**Transforming growth factor beta activator LRRC32 (LRRC32), Homo sapiens**

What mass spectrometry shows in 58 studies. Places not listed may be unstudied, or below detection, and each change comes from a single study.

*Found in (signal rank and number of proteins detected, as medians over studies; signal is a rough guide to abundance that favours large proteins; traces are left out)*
• carotid artery; #900 of 2200 (1 study)
• adipose-derived stem cells; #1100 of 3100 (1 study)
• cardiac fibroblasts; #1300 of 3900 (1 study)
• endothelial colony forming cells; #2100 of 8300 (1 study)
• osteoblasts; #2000 of 7100 (1 study)
• hepatic stellate cells; #1900 of 6400 (1 study)
• heart; #1700 of 4300 (2 studies, 1300 to 2100)
• blood outgrowth endothelial cells; #2400 of 8300 (1 study)
• platelets; #1600 of 3300 (4 studies, 1300 to 2000)
• kidney endothelial cells; #2600 of 8500 (1 study)
• lentoid bodies; #2700 of 8700 (1 study)
• myospheres; #1400 of 2500 (1 study)
• cardiac endothelial cells; #2800 of 8400 (1 study)
• temporal artery; #2000 of 4200 (1 study)
• iPSC-derived endothelial cells; #2500 of 6700 (1 study)
• umbilical vein endothelial cells; #2500 of 6500 (1 study)
• coronary artery smooth muscle cells; #2000 of 3600 (2 studies, 1800 to 2100)
• blood platelets; #2000 of 3700 (2 studies, 1800 to 2200)
• liver endothelial cells; #3000 of 8400 (1 study)
• dermal fibroblasts; #2400 of 5000 (3 studies, 1400 to 3000)
• myocardium; #2600 of 6000 (1 study)
• bone marrow stromal stem cells; #2100 of 3700 (1 study)
• lung endothelial cells; #3200 of 8500 (1 study)
• occipital artery; #2300 of 4200 (1 study)
• liver sinusoidal endothelial cells; #3000 of 6800 (1 study)
• brain endothelial cells; #3700 of 8500 (1 study)
• RC-K8 cells; #3600 of 7800 (1 study)
• HUVEC; #3600 of 7300 (2 studies, 3500 to 3700)
• peripheral blood mononuclear cells; #3500 of 6500 (2 studies, 3200 to 3900)
• embryoid bodies; #4200 of 8900 (1 study)
• pancreatic tumor; #4000 of 7600 (1 study)
• choroid plexus organoids; #3700 of 6300 (1 study)
• thoracic aorta; #4000 of 6800 (1 study)
• brain microvascular endothelial cells; #3900 of 6500 (2 studies, 3500 to 4300)
• mesenchymal stem cells; #4100 of 6800 (1 study)
• kidney cortex; #4000 of 6200 (1 study)
• placenta barrier model; #4300 of 7000 (1 study)
• valve interstitial cells; #4900 of 7600 (1 study)
• embryonic stem cells; #5600 of 8900 (1 study)
• foreskin fibroblasts; #5600 of 8800 (1 study)
• iPSC-derived cardiomyocytes; #5700 of 8800 (2 studies, 4300 to 7000)
• aortic endothelial cells; #5600 of 8600 (1 study)

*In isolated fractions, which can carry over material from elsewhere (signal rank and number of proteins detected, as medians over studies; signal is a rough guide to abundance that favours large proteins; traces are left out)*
• BJAB cells, cell surface; #120 of 940 (1 study)
• pancreatic stellate cells, cell surface; #300 of 1800 (1 study)
• vascular smooth muscle cells, extracellular vesicles; #1100 of 3900 (1 study)

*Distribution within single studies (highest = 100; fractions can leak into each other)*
• hepatic stellate cells 100, liver sinusoidal endothelial cells 26
• embryoid bodies 100, foreskin fibroblasts 51, embryonic stem cells 49

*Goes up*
• human 1BR3-hTERT immortalized fibroblasts | 6 Gy irradiation (48 h) vs untreated, in PBRM1 knockout cells | 1.7-fold (n=2)
• human ASC/TERT1 adipose-derived mesenchymal stem cells carrying an empty vector | osteogenic induction for 14 days vs growth medium (day 0), mock control cells | quantified only in mock day 14 (n=3)
• cultured human brain endothelial cells | interferon gamma vs untreated | 1.8-fold (n=3)
• embryoid bodies differentiated from human HS980 embryonic stem cells vs human HS980 embryonic stem cells | embryoid body differentiation vs undifferentiated stem cells | 2-fold (n=3)
• human HMC3 microglial cells | Torin2 (24 h) vs DMSO | 1.9-fold (n=3)
• cultured human umbilical vein endothelial cells | interferon gamma vs untreated | 1.8-fold (n=3)
• proliferative early-passage human IMR90 lung fibroblasts | DMAG-17 (3 days) vs untreated | 3-fold (n=3)
• human iPSC-derived endothelial cells vs human induced pluripotent stem cells | iPSC-derived endothelial cells (day 21) vs undifferentiated iPSCs | quantified only in iEC (n=3)
• human iPSC-derived macrophages (KOLF2 line) differentiated in culture | LPS (6 h) vs unstimulated | 9.7-fold (n=3)
• human OCI-Ly8 diffuse large B cell lymphoma cells | EZH2 inhibitor vs DMSO | 1.8-fold (n=4)
• in vitro differentiated human SGBS adipocytes | 10 µM TCBPA vs DMSO (8 days) | 2.2-fold (n=4)
• full-thickness skin biopsies from leg wounds of healthy older adults | 2 days after wounding vs 1 day after wounding | 2.1-fold (n=14)
• full-thickness skin biopsies from leg wounds of healthy older adults | 7 days after wounding vs 1 day after wounding | 1.5-fold (n=14)
• human umbilical vein endothelial cells (HUVEC) cultured under flow or static conditions | laminar vs oscillatory shear stress | 2.1-fold (n=4)

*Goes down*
• adrenal gland tissue from children | adrenocortical tumour vs normal adrenal tissue | 1.8-fold (n=32)
• adipocytes differentiated in culture from stromal vascular fraction cells of human subcutaneous adipose tissue | rosiglitazone vs solvent control | 1.9-fold (n=7)
• human IMR90 lung fibroblasts | replicative senescence vs proliferative cells | 1.6-fold (n=4)
• human induced pluripotent stem cells 201B7 vs human dermal fibroblasts HDF1388 in culture | iPSC 201B7 vs parental dermal fibroblasts | quantified only in Fibroblasts (n=3)
• human KGN granulosa tumor cells | PUM2 siRNA vs non-targeting siRNA | 2.4-fold (n=3)
• fresh-frozen tumour tissue from patients with liver or bile duct cancers | hepatocellular carcinoma vs intrahepatic cholangiocarcinoma on normal liver | 4.3-fold (n=6)
• human umbilical vein endothelial cells (HUVEC) cultured under flow or static conditions | oscillatory shear stress vs static | 1.7-fold (n=4)

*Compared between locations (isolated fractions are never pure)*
• Homo sapiens | hepatic stellate cells vs hepatocytes | quantified only in Stellate cells (n=3)
• Homo sapiens | HUVECs vs iPSCs | quantified only in HUVEC (n=3)